## Staphylococcus aureus SAUSA300_2522 DUF4176 domain-containing protein

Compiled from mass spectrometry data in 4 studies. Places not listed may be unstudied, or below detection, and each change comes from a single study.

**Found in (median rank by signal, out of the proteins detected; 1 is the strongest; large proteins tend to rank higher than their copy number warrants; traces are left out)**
* cultured cells  rank 900 of 1700 (4 studies, 880 to 1200)

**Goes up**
* 16 h vs 3 h of growth — cells of Staphylococcus aureus USA300 LAC grown in TSB — 1.9x (n=4)
* growth in milk vs growth on bovine serum — Staphylococcus aureus JE2 (MRSA) cultures grown on agar — 2.7x (n=5)

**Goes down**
* 6 µM L15 (5 h) vs DMSO — Staphylococcus aureus USA300 Lac (JE2) cells — 2.6x (n=4)
* growth on bovine serum vs growth on BHI — Staphylococcus aureus JE2 (MRSA) cultures grown on agar — 7.3x (n=5)
* growth in milk vs growth on BHI — Staphylococcus aureus JE2 (MRSA) cultures grown on agar — 2.9x (n=5)